== Mus musculus Lclat1 – Lysocardiolipin acyltransferase 1 ==

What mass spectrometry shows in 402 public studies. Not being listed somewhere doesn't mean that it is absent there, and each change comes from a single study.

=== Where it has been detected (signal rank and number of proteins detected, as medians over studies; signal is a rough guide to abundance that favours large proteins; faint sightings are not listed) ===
- superior mesenteric artery — #690 of 2400 (1 study)
- intestinal crypt (Paneth cell-enriched) — #470 of 1000 (1 study)
- cardiomyocytes — #930 of 3900 (2 studies, 920 to 950)
- tenocytes — #1300 of 6200 (1 study)
- small intestine epithelium — #1100 of 4200 (2 studies, 1000 to 1200)
- colon epithelial cells — #1300 of 5800 (4 studies, 1100 to 1400)
- left ventricle — #1200 of 4800 (5 studies, 1000 to 2200)
- intestinal crypts — #1100 of 3800 (2 studies, 490 to 1700)
- intestinal epithelial cells — #1500 of 7300 (1 study)
- intestinal villus — #590 of 1000 (1 study)
- jejunum — #1400 of 5400 (3 studies, 1200 to 1700)
- right ventricle — #1400 of 4900 (3 studies, 1200 to 2700)
- thoracic aorta — #1800 of 7900 (1 study)
- sperm — #1300 of 4200 (3 studies, 980 to 2100)
- fibroblasts — #1800 of 7900 (1 study)
- kidney tubules — #1600 of 6100 (2 studies, 1500 to 1700)
- pancreas — #1800 of 7400 (2 studies, 1600 to 2100)
- cardiac outflow tract — #1700 of 6200 (1 study)
- dorsal root ganglion — #1900 of 7900 (3 studies, 1900 to 2200)
- kidney glomerulus — #2000 of 8800 (1 study)
- hepatocytes — #1800 of 6600 (3 studies, 1800 to 2100)
- heart left ventricle — #1300 of 3200 (6 studies, 950 to 2200)
- heart — #1500 of 4200 (27 studies, middle half 1200 to 2100)
- C2C12 cells — #2000 of 7200 (1 study)
- colon epithelium (Mus musculus with Citrobacter rodentium) — #1900 of 6300 (1 study)
- lymph node fibroblastic reticular cells — #1200 of 2800 (1 study)
- Paneth cells — #1600 of 4600 (1 study)
- Paneth cells (Mus musculus with Salmonella enterica) — #1600 of 4600 (1 study)
- gonadal white adipocytes — #2200 of 7600 (1 study)
- embryonic fibroblasts — #2000 of 6400 (19 studies, middle half 1700 to 2800)
- NIH-3T3 cells — #1800 of 5300 (6 studies, 1700 to 2800)
- small intestine — #2100 of 6900 (1 study)
- hippocampal neurons — #2200 of 7300 (2 studies, 2000 to 2300)
- large intestine — #2200 of 7300 (1 study)
- MII oocytes — #1900 of 5200 (2 studies, 1500 to 2300)
- glomeruli — #2600 of 9700 (1 study)
- epididymal white adipose tissue — #2100 of 6200 (3 studies, 1100 to 2800)
- cortex — #2200 of 6700 (1 study)
- liver sinusoidal endothelial cells — #2200 of 6500 (1 study)
- heart infarct border zone — #1500 of 2900 (1 study)
- late 1-cell embryo — #2000 of 5200 (2 studies, 1500 to 2400)
- primary myoblasts — #1900 of 5000 (2 studies, 1400 to 2500)
- intestinal organoids — #2000 of 5300 (2 studies, 2000 to 2100)
- splenic red pulp macrophages — #2200 of 6400 (1 study)
- skeletal muscle fibers — #1200 of 1800 (1 study)
- liver-recruited macrophages — #1900 of 4600 (1 study)
- colon — #2600 of 8200 (4 studies, 2000 to 3600)
- EpH4 cells — #1200 of 1800 (1 study)
- hypothalamus — #2300 of 6300 (5 studies, 1200 to 3400)
- mesangial cells — #1700 of 3500 (1 study)
- pancreatic islets — #2500 of 7200 (4 studies, 2300 to 3100)
- C2C12 myotubes — #1800 of 3800 (3 studies, 1100 to 2000)
- cerebral cortex — #2500 of 6600 (7 studies, 1300 to 5300)
- full-grown oocytes — #2000 of 4200 (1 study)
- left atrium — #2200 of 5300 (2 studies, 1200 to 3300)
- nucleus accumbens — #2300 of 5400 (1 study)
- cancer-associated fibroblasts — #2300 of 5500 (1 study)
- late 2-cell embryo — #2300 of 5200 (2 studies, 1900 to 2600)
- primary neurons — #3000 of 9200 (1 study)
- LLC cells — #2300 of 5500 (1 study)
- gastric epithelial cells — #2100 of 4400 (1 study)
- MEF cells — #2300 of 5100 (1 study)
- liver — #2400 of 5400 (60 studies, middle half 2000 to 2800)
- quadriceps muscle — #2200 of 4700 (2 studies, 1400 to 3000)
- oocytes — #2000 of 3700 (3 studies, 1800 to 3300)
- aorta — #2200 of 4400 (3 studies, 1700 to 2600)
- lung — #2600 of 6300 (14 studies, middle half 2100 to 3100)
- cultured hippocampal neurons — #2200 of 4400 (1 study)
- right atrium — #2500 of 5500 (2 studies, 1400 to 3600)
- B16-F10 cells — #2900 of 7400 (1 study)
- primary hepatocytes — #2400 of 4900 (2 studies, 2200 to 2600)
- neural retina — #2700 of 6200 (2 studies, 2500 to 2900)
- subcutaneous adipose tissue — #3200 of 8700 (1 study)
- B16 cells — #2600 of 5600 (1 study)
- stomach — #3000 of 7700 (3 studies, 2500 to 4000)
- embryo head — #3000 of 7400 (1 study)
- sciatic nerve — #2900 of 7000 (3 studies, 2400 to 3600)
- retina — #2400 of 4800 (7 studies, 810 to 3500)
- hepatoma cells — #3200 of 8600 (1 study)
- kidney — #2600 of 5800 (17 studies, middle half 2000 to 3000)
- colon (Mus musculus with Citrobacter rodentium) — #2400 of 4700 (1 study)
- cortical neurons — #2900 of 6900 (3 studies, 2900 to 4000)
- MIN6 cells — #3200 of 8300 (1 study)
- gonadal adipose tissue — #2800 of 6400 (1 study)
- forebrain excitatory neurons — #2400 of 4700 (1 study)
- spermatogonia — #3100 of 7300 (1 study)
- mini-oocytes — #2800 of 6000 (1 study)
- muscle stem cells — #2700 of 5900 (2 studies, 2400 to 3100)
- skeletal muscle — #2200 of 3800 (8 studies, middle half 2000 to 3000)
- calvarial osteoblasts — #2500 of 4800 (1 study)
- visceral adipose tissue — #3400 of 8700 (1 study)
- alveolar type 2 cells — #2200 of 3700 (1 study)
- striatum — #2900 of 6500 (5 studies, 2800 to 3500)
- ML-1 cells — #3000 of 7000 (1 study)
- adipose tissue — #2900 of 6500 (1 study)
- proximal colon — #2800 of 5900 (1 study)
- morula — #2400 of 4300 (2 studies, 2200 to 2600)
- intestine — #3200 of 7800 (2 studies, 3000 to 3500)
- brain endothelial cells — #2600 of 4900 (4 studies, 2100 to 3100)
- ileum — #2900 of 6100 (1 study)
- spinal cord stem cell cultures — #2600 of 4900 (1 study)
- hippocampus — #2700 of 5300 (21 studies, middle half 2500 to 2900)
- brown adipose tissue — #2900 of 6000 (5 studies, 2400 to 3300)
- pericytes — #2600 of 5000 (1 study)
- round spermatids — #2900 of 6100 (2 studies, 2700 to 3200)
- GT1-7 cells — #2300 of 3700 (1 study)
- bone marrow inflammatory monocytes — #3100 of 6700 (1 study)
- soleus muscle — #2700 of 4900 (4 studies, 2300 to 3200)
- KP-1 cells — #2300 of 3600 (1 study)
- Th2 cells — #3300 of 7200 (2 studies, 3000 to 3500)
- B cells — #3400 of 7500 (1 study)
- astrocytes — #3200 of 6800 (2 studies, 2600 to 3900)
- granulosa cells — #2200 of 3200 (1 study)
- testis — #3500 of 7800 (4 studies, 2500 to 6900)
- E0771 cells — #3100 of 6000 (1 study)
- spinal cord macrophages — #3700 of 8400 (1 study)
- distal colon — #3100 of 6000 (1 study)
- cultured microglia — #3400 of 7000 (1 study)
- activated CD4+ T cells — #2700 of 4600 (2 studies, 2600 to 2900)
- immortalized bone marrow-derived macrophages — #2800 of 4900 (1 study)
- spleen — #3700 of 8100 (7 studies, 2900 to 5600)
- brain — #3200 of 6100 (23 studies, middle half 2600 to 3500)
- lung fibroblasts — #3400 of 7100 (1 study)
- Pfa1 cells — #2600 of 4100 (1 study)
- ovary — #3400 of 6900 (2 studies, 2400 to 4500)
- podocytes — #3000 of 5500 (2 studies, 2300 to 3800)
- preosteoclasts — #3100 of 5600 (1 study)
- paw skin — #3500 of 6900 (2 studies, 2900 to 4000)
- prefrontal cortex — #3300 of 6300 (2 studies, 2400 to 4300)
- BV-2 cells — #3800 of 8100 (1 study)
- KPK cells — #2600 of 3700 (1 study)
- thalamus — #4000 of 8800 (1 study)
- thymus — #3800 of 7800 (3 studies, 2000 to 3900)
- activated B cells — #3700 of 7800 (2 studies, 2400 to 5100)
- cecum — #2800 of 4200 (1 study)
- gastrocnemius muscle — #2800 of 4100 (3 studies, 1900 to 2900)
- lung tumor — #3200 of 5500 (1 study)
- lymph node T cells — #3600 of 7000 (1 study)
- subcutaneous white adipose tissue — #3400 of 6100 (3 studies, 3000 to 3400)
- NSC-34 cells — #3500 of 6300 (1 study)
- CD8+ T cells — #3700 of 6900 (9 studies, middle half 3000 to 4300)
- anterior presomitic mesoderm — #3900 of 7500 (1 study)
- cortical astrocytes — #3600 of 6500 (1 study)
- Neuro-2a cells — #3800 of 7200 (2 studies, 3600 to 4000)
- CD4+ T cells — #3900 of 7200 (4 studies, 2900 to 4100)
- forebrain — #4000 of 7600 (1 study)
- pancreatic epithelial cells — #3300 of 5400 (1 study)
- bone marrow-derived macrophages — #3600 of 6300 (5 studies, 3200 to 4000)
- skin fibroblasts — #3400 of 5400 (1 study)
- glomerulus — #3300 of 5100 (2 studies, 2800 to 3800)
- microglia — #3600 of 6300 (7 studies, 1500 to 4400)
- somites — #4000 of 7500 (1 study)
- pancreatic cancer organoids — #3300 of 5100 (1 study)
- cerebellum — #3900 of 6600 (3 studies, 3200 to 4000)
- macrophages — #3600 of 5500 (2 studies, 3500 to 3600)
- bEnd.3 cells — #3600 of 5600 (1 study)
- J774A.1 cells — #3800 of 5900 (1 study)
- BMA3.1A7 cells — #3700 of 5500 (1 study)
- Hepa 1-6 cells — #4400 of 7800 (1 study)
- IMG microglial cells — #4400 of 7700 (2 studies, 3200 to 5600)
- bone marrow — #4400 of 7600 (2 studies, 3600 to 5100)
- LM3 cells — #3900 of 5800 (1 study)
- diaphragm — #4100 of 6100 (1 study)
- posterior presomitic mesoderm — #4500 of 7400 (1 study)
- T cells — #4400 of 6800 (2 studies, 4000 to 4900)
- N9 microglia — #4300 of 6300 (1 study)
- peritoneal macrophages — #4600 of 6800 (1 study)
- cytotoxic T cells — #4600 of 6800 (3 studies, 4500 to 4700)
- spermatocytes — #4800 of 7000 (1 study)

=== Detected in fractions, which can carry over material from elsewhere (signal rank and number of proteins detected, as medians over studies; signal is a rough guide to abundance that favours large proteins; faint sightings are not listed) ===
- C2C12 cells, cytoplasm — #1400 of 6900 (1 study)
- brain microvessels, microvascular fragments — #1800 of 9100 (1 study)
- liver, cytoplasm — #1600 of 6600 (1 study)
- heart, membranes — #1500 of 4900 (1 study)
- bone marrow, membranes — #2300 of 8500 (1 study)

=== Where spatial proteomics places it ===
- endoplasmic reticulum and golgi apparatus — E14TG2a cells
- endoplasmic reticulum — cortical neurons

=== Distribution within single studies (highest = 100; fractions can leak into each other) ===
- left ventricle 100, right ventricle 57, left atrium 35, right atrium 31
- mesangial cells 100, podocytes 49, glomerular endothelial cells 22
- liver 100, kidney 92, brain 47
- kidney 100, lung 61, thymus 18
- kidney 100, liver 91, brain 57
- lung 100, large intestine 88, heart 88, stomach 73, down to skeletal muscle 38
- dorsal root ganglion 100, dorsal spinal cord 41, sciatic nerve 38, paw skin 33
- fractions of 4T1 cells: 2800 g pellet 100, blebbisomes 76, motile vesicles 33, large extracellular vesicles 31, down to small extracellular vesicles 7

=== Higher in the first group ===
- obese vs lean mice, ultracentrifugation-isolated AdEVs — adipocyte-derived extracellular vesicles from epididymal white adipose tissue of male C57BL/6J mice, isolated by ultracentrifugation — 1.6x (n=4)
- obese vs lean mice, SEC-isolated AdEVs — adipocyte-derived extracellular vesicles from epididymal white adipose tissue of male C57BL/6J mice, isolated by size-exclusion chromatography — 2.1x (n=4)
- anti-CD40 (40 h) vs naive — B cells purified from lymph nodes of adult C57BL/6 mice — 1.6x (n=3)
- anti-CD40 + IL-4 (40 h) vs naive — B cells purified from lymph nodes of adult C57BL/6 mice — 1.5x (n=3)
- anti-IgM (40 h) vs naive — B cells purified from lymph nodes of adult C57BL/6 mice — 2.3x (n=3)
- anti-IgM + anti-CD40 (40 h) vs naive — B cells purified from lymph nodes of adult C57BL/6 mice — 1.8x (n=3); this study has 2 more such comparisons
- Compound 27 Elovl1 inhibitor (5 days) vs vehicle — cytoplasmic fraction of bone marrow cells from INR leukemic mice co-cultured with bone marrow endothelial cells — 1.5x (n=3)
- Compound 27 Elovl1 inhibitor (7 days) vs vehicle — membrane fraction of bone marrow cells from INR leukemic mice co-cultured with bone marrow endothelial cells — 2.7x (n=3)
- CD3/CD28 activation for 24 h vs non-stimulated, empty vector — primary CD4+ T cells from mice transduced with an empty vector — 1.5x (n=4)
- CD3/CD28 activation for 48 h vs non-stimulated, empty vector — primary CD4+ T cells from mice transduced with an empty vector — 1.7x (n=4)
- CD3/CD28 stimulation for 48 h vs not stimulated, Foxk1 knockout — CD8+ T cells from wild-type mice — 1.5x (n=4)
- CYLD-deficient vs wild-type, day 3 of reprogramming — mouse embryonic fibroblasts and early iPSC colonies during reprogramming with Yamanaka factors — 2.1x (n=3)
- Elp3 knockout vs control, both DMSO — mouse EPP2 pancreatic cancer cells with doxycycline-induced Cas9 — 1.6x (n=5)
- Ctu1 knockout vs control, both with 50 nM rapamycin — mouse EPP2 pancreatic cancer cells with doxycycline-induced Cas9 — 1.6x (n=5)
- Elp3 knockout vs control, both with 50 nM rapamycin — mouse EPP2 pancreatic cancer cells with doxycycline-induced Cas9 — 1.7x (n=5)
- 50 nM rapamycin (40 h) vs DMSO in Ctu1 knockout cells — mouse EPP2 pancreatic cancer cells with doxycycline-induced Cas9 — 1.5x (n=5)
- differentiated enterocyte-like state (Wnt inhibition with IWP-2) vs crypt-like state (Wnt stimulation with CHIR99021) — mini-gut organoids grown from mouse Lgr5+ intestinal stem cells in Matrigel — 1.9x (n=3)
- differentiated (Wnt inhibition, IWP-2) vs crypt-like (Wnt stimulation, CHIR99021) — mini-gut organoids grown in Matrigel from mouse Lgr5+ intestinal stem cells — 1.9x (n=3)
- DEN-induced tumor vs saline-treated liver — mitochondria isolated from liver of adult C3H/HeJ mice — 1.6x (n=8)
- DEN-induced tumor vs nontumor tissue of DEN-treated mice — mitochondria isolated from liver of adult C3H/HeJ mice — 2.5x (n=9)
- hepatocyte Atg7 knockout with p62 T352A vs control — cytoplasmic fraction of livers from 3-month-old C57BL/6 mice — 1.7x
- bleomycin vs saline, in Vcan heterozygous mice — lung tissue of mice — 1.7x (n=3)
- IgE, IL-4 and IL-33 vs untreated — cultured primary mouse mast cells — 1.6x (n=4)
- day 21 vs day 7 of osteogenic differentiation — matrix vesicles isolated from extracellular matrix of MC3T3-E1 mouse osteoblast cultures — 1.8x (n=3)
- valinomycin with oleic acid vs valinomycin alone — mouse NIH-3T3 fibroblasts — quantified only in Valinomycin + oleic acid (n=3)
- postnatal day 5 vs day 2 — oocytes isolated from mouse ovaries — 2.5x (n=6)
- 24 h 2D culture of primary hepatocytes vs whole liver — primary hepatocytes isolated from liver of adult male C57BL/6NTac mice and 2D-cultured vs liver of adult male C57BL/6NTac mice — quantified only in Cultured 24 h (n=8)
- IFN-γ and LPS (24 h) vs untreated — mouse RAW264.7 macrophage cell line — 2.4x (n=3, technical repeats)
- IL-4 (48 h) vs untreated — mouse RAW264.7 macrophage cell line — 2.3x (n=3, technical repeats)
- zygotene vs leptotene spermatocytes — sorted male germ cells from mouse testis — 4.9x (n=3)
- early pachytene vs zygotene spermatocytes — sorted male germ cells from mouse testis — 2.1x (n=3)

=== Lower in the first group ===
- TLR9 ligand added vs none, in wild-type B cells stimulated with anti-IgM and anti-CD40 — splenic CD23+ B cells from mice, purified and stimulated in vitro — 1.3x (n=4)
- day 3 vs day 0 of reprogramming, wild-type — mouse embryonic fibroblasts and early iPSC colonies during reprogramming with Yamanaka factors — 2.7x (n=3)
- 4F mini-oocytes (day 21) vs in vivo fully grown oocytes — oocyte-like cells (mini-oocytes) induced in culture from mouse embryonic stem cells vs fully grown oocytes collected from ovaries of mice — 1.7x (n=3)
- 8F mini-oocytes (day 21) vs in vivo fully grown oocytes — oocyte-like cells (mini-oocytes) induced in culture from mouse embryonic stem cells vs fully grown oocytes collected from ovaries of mice — 1.9x (n=3)
- valinomycin vs vehicle — mouse NIH-3T3 fibroblasts — quantified only in DMSO control (n=3)
- round spermatids vs late diplotene spermatocytes — sorted male germ cells from mouse testis — 1.6x (n=3)

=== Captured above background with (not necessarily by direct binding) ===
- astrocyte TurboID endfoot pull-down vs tdTomato control pull-down, both PBS-injected — streptavidin pull-downs of biotinylated proteins from isolated cortical blood vessels of adult mice with astrocyte-specific AAV expression — 3x (n=3)
- astrocyte TurboID endfoot pull-down vs tdTomato control pull-down, both LPS-injected — streptavidin pull-downs of biotinylated proteins from isolated cortical blood vessels of adult mice with astrocyte-specific AAV expression — quantified only in TurboID LPS (n=3)
- DBT antibody IP vs IgG IP, wild-type mice — anti-DBT immunoprecipitates from heart lysates of mice — quantified only in DBT IP WT (n=3)
- FLAG-Egr1-uORF pull-down vs NIF control pull-down, without cLTP — anti-FLAG pull-downs from cultured mouse primary neurons — 2.4x (n=3)
- FLAG-Egr1-uORF pull-down vs NIF control pull-down, with 1 h cLTP — anti-FLAG pull-downs from cultured mouse primary neurons — 2.7x (n=3)

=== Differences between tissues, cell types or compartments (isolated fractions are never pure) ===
- MoVes vs small EVs — extracellular vesicles from mouse 4T1 breast cancer cells — 4.8x higher (n=3)
- brain capillary fraction vs whole brain lysate — Mus musculus — 1.7x higher (n=4)
- cerebellum vs frontal cortex — Mus musculus — 1.7x lower (n=8)
- dorsal spinal cord vs dorsal root ganglia — Mus musculus — 2.4x lower (n=6)
- crypt region (Paneth cell-enriched) vs smooth muscle — laser-capture microdissected regions of mouse small intestine — 2.6x higher (n=3)
- kidney vs brain — Mus musculus — 1.9x higher (n=2)
- kidney vs brain — Mus musculus — 1.7x higher (n=2)
- kidney vs liver, ZT4 — Mus musculus nuclear extract — 2.3x lower (n=3)
- kidney vs liver, ZT7 — Mus musculus nuclear extract — 2.1x lower (n=3)
- left atrium vs left ventricle — heart tissue of mice — 2.6x lower (n=3)
- liver vs brain — Mus musculus — 2.1x higher (n=2)
- liver vs brain — Mus musculus — 1.6x higher (n=2)
- mesangial cells vs endothelial cells — Mus musculus — 4.6x higher (n=5)
- nucleus vs whole cell input — mouse neural stem cells — 2x lower (n=4)
- pDC vs cDC1 — Mus musculus — 2.3x higher (n=4)
- podocytes vs endothelial cells — Mus musculus — 2.2x higher (n=5)
- right atrium vs right ventricle — heart tissue of mice — 1.9x lower (n=3)
- epithelial cell-enriched fraction vs whole jejunum tissue — Mus musculus — 1.7x higher (n=9)